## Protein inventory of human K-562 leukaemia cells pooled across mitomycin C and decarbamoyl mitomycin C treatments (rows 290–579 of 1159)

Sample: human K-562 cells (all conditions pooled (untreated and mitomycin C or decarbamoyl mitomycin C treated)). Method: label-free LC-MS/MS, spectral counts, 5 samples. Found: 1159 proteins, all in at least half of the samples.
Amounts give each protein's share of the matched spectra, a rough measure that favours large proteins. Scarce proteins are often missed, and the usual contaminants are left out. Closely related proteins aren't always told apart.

| Rank | Gene name | Description | Share (%) |
| --- | --- | --- | --- |
| 290 | PRPF6 | Pre-mRNA-processing factor 6 | 0.083 |
| 291 | PFKL | ATP-dependent 6-phosphofructokinase, liver type | 0.081 |
| 292 | RAC2 | Ras-related C3 botulinum toxin substrate 2 | 0.081 |
| 293 | CDK1 | Cyclin-dependent kinase 1 | 0.081 |
| 294 | RPL11 | Large ribosomal subunit protein uL5 | 0.081 |
| 295 | TUBB2B | Tubulin beta-2B chain | 0.08 |
| 296 | MTX2 | Metaxin-2 | 0.08 |
| 297 | SRSF1 | Serine/arginine-rich splicing factor 1 | 0.08 |
| 298 | ACADVL | Very long-chain specific acyl-CoA dehydrogenase, mitochondrial | 0.08 |
| 299 | NAP1L1 | Nucleosome assembly protein 1-like 1 | 0.08 |
| 300 | PSMC5 | 26S proteasome regulatory subunit 8 | 0.08 |
| 301 | RPL23 | Large ribosomal subunit protein uL14 | 0.08 |
| 302 | TUBB4A | Tubulin beta-4A chain | 0.08 |
| 303 | NDUFV1 | NADH dehydrogenase [ubiquinone] flavoprotein 1, mitochondrial | 0.08 |
| 304 | IGF2R | Cation-independent mannose-6-phosphate receptor | 0.079 |
| 305 | ARHGEF2 | Rho guanine nucleotide exchange factor 2 | 0.079 |
| 306 | ATP2A2 | Sarcoplasmic/endoplasmic reticulum calcium ATPase 2 | 0.079 |
| 307 | PFKP | ATP-dependent 6-phosphofructokinase, platelet type | 0.079 |
| 308 | IQGAP1 | Ras GTPase-activating-like protein IQGAP1 | 0.079 |
| 309 | IGF2BP3 | Insulin-like growth factor 2 mRNA-binding protein 3 | 0.079 |
| 310 | MOGS | Mannosyl-oligosaccharide glucosidase | 0.078 |
| 311 | H3C1 | Histone H3.1 | 0.078 |
| 312 | PRMT1 | Protein arginine N-methyltransferase 1 | 0.078 |
| 313 | TMED10 | Transmembrane emp24 domain-containing protein 10 | 0.077 |
| 314 | SEC24C | Protein transport protein Sec24C | 0.077 |
| 315 | PARP1 | Poly [ADP-ribose] polymerase 1 | 0.076 |
| 316 | PSMD6 | 26S proteasome non-ATPase regulatory subunit 6 | 0.076 |
| 317 | UQCRB | Cytochrome b-c1 complex subunit 7 | 0.076 |
| 318 | HMGB1 | High mobility group protein B1 | 0.076 |
| 319 | ACTR2 | Actin-related protein 2 | 0.075 |
| 320 | RPL5 | Large ribosomal subunit protein uL18 | 0.075 |
| 321 | CTPS1 | CTP synthase 1 | 0.074 |
| 322 | RAB7A | Ras-related protein Rab-7a | 0.074 |
| 323 | MAGEC1 | Melanoma-associated antigen C1 | 0.074 |
| 324 | PSMD11 | 26S proteasome non-ATPase regulatory subunit 11 | 0.074 |
| 325 | STXBP2 | Syntaxin-binding protein 2 | 0.074 |
| 326 | NASP | Nuclear autoantigenic sperm protein | 0.074 |
| 327 | GALE | UDP-glucose 4-epimerase | 0.074 |
| 328 | YWHAQ | 14-3-3 protein theta | 0.074 |
| 329 | DKC1 | H/ACA ribonucleoprotein complex subunit DKC1 | 0.073 |
| 330 | MCM5 | DNA replication licensing factor MCM5 | 0.073 |
| 331 | USP14 | Ubiquitin carboxyl-terminal hydrolase 14 | 0.073 |
| 332 | TKT | Transketolase | 0.073 |
| 333 | RPL15 | Large ribosomal subunit protein eL15 | 0.073 |
| 334 | YWHAG | 14-3-3 protein gamma | 0.073 |
| 335 | TRA2B | Transformer-2 protein homolog beta | 0.072 |
| 336 | U2AF2 | Splicing factor U2AF 65 kDa subunit | 0.072 |
| 337 | KARS1 | Lysine--tRNA ligase | 0.071 |
| 338 | MAGEB2 | Melanoma-associated antigen B2 | 0.071 |
| 339 | CALB1 | Calbindin | 0.071 |
| 340 | ACSL3 | Fatty acid CoA ligase Acsl3 | 0.071 |
| 341 | SEC31A | Protein transport protein Sec31A | 0.071 |
| 342 | DECR1 | 2,4-dienoyl-CoA reductase [(3E)-enoyl-CoA-producing], mitochondrial | 0.071 |
| 343 | ATP5PB | ATP synthase peripheral stalk subunit b, mitochondrial | 0.07 |
| 344 | IPO7 | Importin-7 | 0.07 |
| 345 | PCBP2 | Poly(rC)-binding protein 2 | 0.07 |
| 346 | TOMM40 | Mitochondrial import receptor subunit TOM40 homolog | 0.07 |
| 347 | LMAN2 | Vesicular integral-membrane protein VIP36 | 0.07 |
| 348 | CALM1/CALM2/CALM3 | Calmodulin-1 | 0.07 |
| 349 | CAND1 | Cullin-associated NEDD8-dissociated protein 1 | 0.069 |
| 350 | NUP155 | Nuclear pore complex protein Nup155 | 0.069 |
| 351 | DDX5 | Probable ATP-dependent RNA helicase DDX5 | 0.069 |
| 352 | DHX15 | ATP-dependent RNA helicase DHX15 | 0.069 |
| 353 | YWHAE | 14-3-3 protein epsilon | 0.069 |
| 354 | TARDBP | TAR DNA-binding protein 43 | 0.069 |
| 355 | H1-5 | Histone H1.5 | 0.068 |
| 356 | RPL30 | Large ribosomal subunit protein eL30 | 0.068 |
| 357 | IQGAP2 | Ras GTPase-activating-like protein IQGAP2 | 0.067 |
| 358 | CBX3 | Chromobox protein homolog 3 | 0.067 |
| 359 | RPS7 | Small ribosomal subunit protein eS7 | 0.066 |
| 360 | SLC1A5 | Neutral amino acid transporter B(0) | 0.066 |
| 361 | SNRPD1 | Small nuclear ribonucleoprotein Sm D1 | 0.065 |
| 362 | MBOAT7 | Membrane-bound acylglycerophosphatidylinositol O-acyltransferase MBOAT7 | 0.065 |
| 363 | UQCRH | Cytochrome b-c1 complex subunit 6, mitochondrial | 0.065 |
| 364 | HUWE1 | E3 ubiquitin-protein ligase HUWE1 | 0.065 |
| 365 | NUP205 | Nuclear pore complex protein Nup205 | 0.065 |
| 366 | ATP6V1A | V-type proton ATPase catalytic subunit A | 0.065 |
| 367 | RAB5C | Ras-related protein Rab-5C | 0.065 |
| 368 | LMAN1 | Protein ERGIC-53 | 0.065 |
| 369 | NOMO3/NOMO1 | BOS complex subunit NOMO3 | 0.064 |
| 370 | EIF6 | Eukaryotic translation initiation factor 6 | 0.064 |
| 371 | NDUFA5 | NADH dehydrogenase [ubiquinone] 1 alpha subcomplex subunit 5 | 0.064 |
| 372 | RTN4 | Reticulon-4 | 0.064 |
| 373 | HSPA1L | Heat shock 70 kDa protein 1-like | 0.063 |
| 374 | SMCHD1 | Structural maintenance of chromosomes flexible hinge domain-containing protein 1 | 0.063 |
| 375 | CDC42 | Cell division control protein 42 homolog | 0.063 |
| 376 | ANXA4 | Annexin A4 | 0.063 |
| 377 | UGGT1 | UDP-glucose:glycoprotein glucosyltransferase 1 | 0.063 |
| 378 | SF3B1 | Splicing factor 3B subunit 1 | 0.063 |
| 379 | FLOT2 | Flotillin-2 | 0.063 |
| 380 | NDUFB9 | NADH dehydrogenase [ubiquinone] 1 beta subcomplex subunit 9 | 0.062 |
| 381 | EIF3M | Eukaryotic translation initiation factor 3 subunit M | 0.062 |
| 382 | RPS26 | Small ribosomal subunit protein eS26 | 0.062 |
| 383 | PDXK | Pyridoxal kinase | 0.061 |
| 384 | ILF2 | Interleukin enhancer-binding factor 2 | 0.061 |
| 385 | TNPO3 | Transportin-3 | 0.061 |
| 386 | LDHA | L-lactate dehydrogenase A chain | 0.061 |
| 387 | LBR | Delta(14)-sterol reductase LBR | 0.061 |
| 388 | SRPRB | Signal recognition particle receptor subunit beta | 0.06 |
| 389 | CAP1 | Adenylyl cyclase-associated protein 1 | 0.06 |
| 390 | ARPC1B | Actin-related protein 2/3 complex subunit 1B | 0.06 |
| 391 | TOP2A | DNA topoisomerase 2-alpha | 0.059 |
| 392 | PRDX2 | Peroxiredoxin-2 | 0.059 |
| 393 | ATP5F1C | ATP synthase F(1) complex subunit gamma, mitochondrial | 0.059 |
| 394 | TPM3 | Tropomyosin alpha-3 chain | 0.059 |
| 395 | NACA | Nascent polypeptide-associated complex subunit alpha, muscle-specific form | 0.059 |
| 396 | ARCN1 | Coatomer subunit delta | 0.058 |
| 397 | STAT5B | Signal transducer and activator of transcription 5B | 0.058 |
| 398 | SEC13 | Protein SEC13 homolog | 0.057 |
| 399 | SNRPD2 | Small nuclear ribonucleoprotein Sm D2 | 0.057 |
| 400 | SRI | Sorcin | 0.057 |
| 401 | ITGB1 | Integrin beta-1 | 0.057 |
| 402 | ITGA5 | Integrin alpha-5 | 0.057 |
| 403 | NDUFA9 | NADH dehydrogenase [ubiquinone] 1 alpha subcomplex subunit 9, mitochondrial | 0.057 |
| 404 | ACTR3 | Actin-related protein 3 | 0.057 |
| 405 | RAB10 | Ras-related protein Rab-10 | 0.057 |
| 406 | FH | Fumarate hydratase, mitochondrial | 0.057 |
| 407 | UBE2L3 | Ubiquitin-conjugating enzyme E2 L3 | 0.057 |
| 408 | RPS16 | Small ribosomal subunit protein uS9 | 0.057 |
| 409 | RPLP1 | Large ribosomal subunit protein P1 | 0.057 |
| 410 | PRMT5 | Protein arginine N-methyltransferase 5 | 0.056 |
| 411 | TUBA4B | Tubulin-like protein alpha-4B | 0.056 |
| 412 | PPM1F | Protein phosphatase 1F | 0.056 |
| 413 | RPL21 | Large ribosomal subunit protein eL21 | 0.056 |
| 414 | IDH3B | Isocitrate dehydrogenase [NAD] subunit beta, mitochondrial | 0.056 |
| 415 | PPIB | Peptidyl-prolyl cis-trans isomerase B | 0.056 |
| 416 | NCSTN | Nicastrin | 0.056 |
| 417 | RPL8 | Large ribosomal subunit protein uL2 | 0.056 |
| 418 | SF3A3 | Splicing factor 3A subunit 3 | 0.055 |
| 419 | NSUN2 | RNA cytosine C(5)-methyltransferase NSUN2 | 0.055 |
| 420 | PGRMC1 | Membrane-associated progesterone receptor component 1 | 0.055 |
| 421 | TOP2B | DNA topoisomerase 2-beta | 0.055 |
| 422 | TMPO | Lamina-associated polypeptide 2, isoform alpha | 0.054 |
| 423 | EIF3F | Eukaryotic translation initiation factor 3 subunit F | 0.054 |
| 424 | LAMP2 | Lysosome-associated membrane glycoprotein 2 | 0.054 |
| 425 | TAGLN2 | Transgelin-2 | 0.054 |
| 426 | PSMC2 | 26S proteasome regulatory subunit 7 | 0.054 |
| 427 | CALU | Calumenin | 0.054 |
| 428 | CMBL | Carboxymethylenebutenolidase homolog | 0.054 |
| 429 | RTN3 | Reticulon-3 | 0.054 |
| 430 | FLOT1 | Flotillin-1 | 0.054 |
| 431 | ACAT1 | Acetyl-CoA acetyltransferase, mitochondrial | 0.053 |
| 432 | RAD50 | DNA repair protein RAD50 | 0.053 |
| 433 | SLC25A3 | Solute carrier family 25 member 3 | 0.053 |
| 434 | DARS2 | Aspartate--tRNA ligase, mitochondrial | 0.053 |
| 435 | GDI2 | Rab GDP dissociation inhibitor beta | 0.052 |
| 436 | PSMC6 | 26S proteasome regulatory subunit 10B | 0.052 |
| 437 | TPI1 | Triosephosphate isomerase | 0.052 |
| 438 | PNPT1 | Polyribonucleotide nucleotidyltransferase 1, mitochondrial | 0.052 |
| 439 | PSMC3 | 26S proteasome regulatory subunit 6A | 0.052 |
| 440 | FDXR | NADPH:adrenodoxin oxidoreductase, mitochondrial | 0.052 |
| 441 | SDF2L1 | Stromal cell-derived factor 2-like protein 1 | 0.051 |
| 442 | RPS17 | Small ribosomal subunit protein eS17 | 0.051 |
| 443 | AFG3L2 | Mitochondrial inner membrane m-AAA protease component AFG3L2 | 0.051 |
| 444 | ERP44 | Endoplasmic reticulum resident protein 44 | 0.051 |
| 445 | RPS12 | Small ribosomal subunit protein eS12 | 0.051 |
| 446 | BID | BH3-interacting domain death agonist | 0.051 |
| 447 | SLC25A6 | ADP/ATP translocase 3 | 0.051 |
| 448 | SUCLG1 | Succinate--CoA ligase [ADP/GDP-forming] subunit alpha, mitochondrial | 0.051 |
| 449 | ACTC1 | Actin, alpha cardiac muscle 1 | 0.051 |
| 450 | MYBBP1A | Myb-binding protein 1A | 0.051 |
| 451 | M6PR | Cation-dependent mannose-6-phosphate receptor | 0.051 |
| 452 | DNAJA2 | DnaJ homolog subfamily A member 2 | 0.051 |
| 453 | MYL6 | Myosin light polypeptide 6 | 0.051 |
| 454 | U2AF1 | Splicing factor U2AF 35 kDa subunit | 0.05 |
| 455 | FUS | RNA-binding protein FUS | 0.05 |
| 456 | FAM98B | Protein FAM98B | 0.05 |
| 457 | SART3 | Spliceosome associated factor 3, U4/U6 recycling protein | 0.05 |
| 458 | LUC7L2 | Putative RNA-binding protein Luc7-like 2 | 0.05 |
| 459 | ARL1 | ADP-ribosylation factor-like protein 1 | 0.05 |
| 460 | RPL17 | Large ribosomal subunit protein uL22 | 0.05 |
| 461 | KPNA2 | Importin subunit alpha-1 | 0.049 |
| 462 | AGK | Acylglycerol kinase, mitochondrial | 0.049 |
| 463 | SLC25A1 | Tricarboxylate transport protein, mitochondrial | 0.049 |
| 464 | SAE1 | SUMO-activating enzyme subunit 1 | 0.049 |
| 465 | SRSF7 | Serine/arginine-rich splicing factor 7 | 0.049 |
| 466 | SLC25A11 | Mitochondrial 2-oxoglutarate/malate carrier protein | 0.049 |
| 467 | ATP5MG | ATP synthase F(0) complex subunit g, mitochondrial | 0.049 |
| 468 | NUP93 | Nuclear pore complex protein Nup93 | 0.049 |
| 469 | COPB1 | Coatomer subunit beta | 0.048 |
| 470 | PTGES3 | Prostaglandin E synthase 3 | 0.048 |
| 471 | SSR1 | Translocon-associated protein subunit alpha | 0.048 |
| 472 | RPS10 | Small ribosomal subunit protein eS10 | 0.048 |
| 473 | COX5B | Cytochrome c oxidase subunit 5B, mitochondrial | 0.048 |
| 474 | MPP1 | 55 kDa erythrocyte membrane protein | 0.048 |
| 475 | OTUB1 | Ubiquitin thioesterase OTUB1 | 0.048 |
| 476 | GSTO1 | Glutathione S-transferase omega-1 | 0.048 |
| 477 | PTPRC | Receptor-type tyrosine-protein phosphatase C | 0.048 |
| 478 | PDHB | Pyruvate dehydrogenase E1 component subunit beta, mitochondrial | 0.048 |
| 479 | TALDO1 | Transaldolase | 0.048 |
| 480 | TOP1 | DNA topoisomerase 1 | 0.048 |
| 481 | ATP1B3 | Sodium/potassium-transporting ATPase subunit beta-3 | 0.048 |
| 482 | EPPK1 | Epiplakin | 0.048 |
| 483 | HNRNPUL1 | Heterogeneous nuclear ribonucleoprotein U-like protein 1 | 0.048 |
| 484 | SRP72 | Signal recognition particle subunit SRP72 | 0.048 |
| 485 | RANBP1 | Ran-specific GTPase-activating protein | 0.048 |
| 486 | ATP5PD | ATP synthase peripheral stalk subunit d, mitochondrial | 0.047 |
| 487 | SYNCRIP | Heterogeneous nuclear ribonucleoprotein Q | 0.047 |
| 488 | EIF2S3 | Eukaryotic translation initiation factor 2 subunit 3 | 0.047 |
| 489 | LDHB | L-lactate dehydrogenase B chain | 0.046 |
| 490 | PPP2CA | Serine/threonine-protein phosphatase 2A catalytic subunit alpha isoform | 0.046 |
| 491 | CLIC2 | Chloride intracellular channel protein 2 | 0.046 |
| 492 | NAT10 | RNA cytidine acetyltransferase | 0.046 |
| 493 | RPL10A | Large ribosomal subunit protein uL1 | 0.046 |
| 494 | COPG2 | Coatomer subunit gamma-2 | 0.046 |
| 495 | SFXN1 | Sideroflexin-1 | 0.046 |
| 496 | UNC13D | Protein unc-13 homolog D | 0.046 |
| 497 | SUCLG2 | Succinate--CoA ligase [GDP-forming] subunit beta, mitochondrial | 0.046 |
| 498 | TIMM44 | Mitochondrial import inner membrane translocase subunit TIM44 | 0.045 |
| 499 | MFGE8 | Lactadherin | 0.045 |
| 500 | NDUFS2 | NADH dehydrogenase [ubiquinone] iron-sulfur protein 2, mitochondrial | 0.045 |
| 501 | ETF1 | Eukaryotic peptide chain release factor subunit 1 | 0.045 |
| 502 | CORO1B | Coronin-1B | 0.045 |
| 503 | APEX1 | DNA repair nuclease/redox regulator APEX1 | 0.045 |
| 504 | GNB1 | Guanine nucleotide-binding protein G(I)/G(S)/G(T) subunit beta-1 | 0.045 |
| 505 | RPL38 | Large ribosomal subunit protein eL38 | 0.045 |
| 506 | TBL3 | Transducin beta-like protein 3 | 0.045 |
| 507 | COX6B1 | Cytochrome c oxidase subunit 6B1 | 0.045 |
| 508 | IPO4 | Importin-4 | 0.045 |
| 509 | PRKAA1 | 5'-AMP-activated protein kinase catalytic subunit alpha-1 | 0.045 |
| 510 | CMPK1 | UMP-CMP kinase | 0.045 |
| 511 | AK3 | GTP:AMP phosphotransferase AK3, mitochondrial | 0.045 |
| 512 | TRA2A | Transformer-2 protein homolog alpha | 0.045 |
| 513 | PRKCB | Protein kinase C beta type | 0.045 |
| 514 | RCC2 | Protein RCC2 | 0.045 |
| 515 | GSN | Gelsolin | 0.044 |
| 516 | H2AZ1/H2AZ2 | Histone H2A.Z | 0.043 |
| 517 | BANF1 | Barrier-to-autointegration factor | 0.043 |
| 518 | NDUFA10 | NADH dehydrogenase [ubiquinone] 1 alpha subcomplex subunit 10, mitochondrial | 0.043 |
| 519 | XRCC5 | X-ray repair cross-complementing protein 5 | 0.043 |
| 520 | RALY | RNA-binding protein Raly | 0.043 |
| 521 | IDH3A | Isocitrate dehydrogenase [NAD] subunit alpha, mitochondrial | 0.043 |
| 522 | OLA1 | Obg-like ATPase 1 | 0.043 |
| 523 | GAPVD1 | GTPase-activating protein and VPS9 domain-containing protein 1 | 0.043 |
| 524 | RAB14 | Ras-related protein Rab-14 | 0.043 |
| 525 | AP3B1 | AP-3 complex subunit beta-1 | 0.043 |
| 526 | PSMD12 | 26S proteasome non-ATPase regulatory subunit 12 | 0.042 |
| 527 | RCC1 | Regulator of chromosome condensation | 0.042 |
| 528 | DDX6 | Probable ATP-dependent RNA helicase DDX6 | 0.042 |
| 529 | TMED7 | Transmembrane emp24 domain-containing protein 7 | 0.042 |
| 530 | RPS9 | Small ribosomal subunit protein uS4 | 0.042 |
| 531 | VCL | Vinculin | 0.042 |
| 532 | TTLL12 | Tubulin--tyrosine ligase-like protein 12 | 0.042 |
| 533 | USO1 | General vesicular transport factor p115 | 0.042 |
| 534 | ERLIN2 | Erlin-2 | 0.042 |
| 535 | RBM14 | RNA-binding protein 14 | 0.042 |
| 536 | PSMC4 | 26S proteasome regulatory subunit 6B | 0.041 |
| 537 | OAT | Ornithine aminotransferase, mitochondrial | 0.041 |
| 538 | RPL22 | Large ribosomal subunit protein eL22 | 0.041 |
| 539 | RAB1B | Ras-related protein Rab-1B | 0.04 |
| 540 | EPB41 | Protein 4.1 | 0.04 |
| 541 | DDX1 | ATP-dependent RNA helicase DDX1 | 0.04 |
| 542 | MAPK1 | Mitogen-activated protein kinase 1 | 0.04 |
| 543 | OGDH | 2-oxoglutarate dehydrogenase complex component E1 | 0.04 |
| 544 | DLST | Dihydrolipoyllysine-residue succinyltransferase component of 2-oxoglutarate dehydrogenase complex, mitochondrial | 0.04 |
| 545 | RPL14 | Large ribosomal subunit protein eL14 | 0.04 |
| 546 | MYL12B/MYL12A | Myosin regulatory light chain 12B | 0.04 |
| 547 | TUBA1C | Tubulin alpha-1C chain | 0.04 |
| 548 | RBBP4 | Histone-binding protein RBBP4 | 0.04 |
| 549 | RTRAF | RNA transcription, translation and transport factor protein | 0.039 |
| 550 | NUP160 | Nuclear pore complex protein Nup160 | 0.039 |
| 551 | RPS20 | Small ribosomal subunit protein uS10 | 0.039 |
| 552 | TXNRD2 | Thioredoxin reductase 2, mitochondrial | 0.039 |
| 553 | SET | Protein SET | 0.039 |
| 554 | SEC23B | Protein transport protein Sec23B | 0.039 |
| 555 | TM9SF2 | Transmembrane 9 superfamily member 2 | 0.039 |
| 556 | EIF3A | Eukaryotic translation initiation factor 3 subunit A | 0.039 |
| 557 | XPOT | Exportin-T | 0.039 |
| 558 | STAT3 | Signal transducer and activator of transcription 3 | 0.039 |
| 559 | SRSF3 | Serine/arginine-rich splicing factor 3 | 0.039 |
| 560 | ABCE1 | ATP-binding cassette sub-family E member 1 | 0.039 |
| 561 | TIMM50 | Mitochondrial import inner membrane translocase subunit TIM50 | 0.039 |
| 562 | ALDOA | Fructose-bisphosphate aldolase A | 0.038 |
| 563 | NCLN | BOS complex subunit NCLN | 0.038 |
| 564 | UBA6 | Ubiquitin-like modifier-activating enzyme 6 | 0.038 |
| 565 | AK2 | Adenylate kinase 2, mitochondrial | 0.037 |
| 566 | CCDC47 | PAT complex subunit CCDC47 | 0.037 |
| 567 | NOP58 | Nucleolar protein 58 | 0.037 |
| 568 | SLC27A2 | Long-chain fatty acid transport protein 2 | 0.037 |
| 569 | RAB2A | Ras-related protein Rab-2A | 0.037 |
| 570 | ARHGEF1 | Rho guanine nucleotide exchange factor 1 | 0.037 |
| 571 | RPS14 | Small ribosomal subunit protein uS11 | 0.037 |
| 572 | RPL13A | Large ribosomal subunit protein uL13 | 0.037 |
| 573 | RAB27A | Ras-related protein Rab-27A | 0.037 |
| 574 | SUPT16H | FACT complex subunit SPT16 | 0.037 |
| 575 | ABCF1 | ATP-binding cassette sub-family F member 1 | 0.037 |
| 576 | FARSB | Phenylalanine--tRNA ligase beta subunit | 0.037 |
| 577 | MAP2K1 | Dual specificity mitogen-activated protein kinase kinase 1 | 0.037 |
| 578 | ACOX1 | Peroxisomal acyl-coenzyme A oxidase 1 | 0.037 |
| 579 | GPD2 | Glycerol-3-phosphate dehydrogenase, mitochondrial | 0.037 |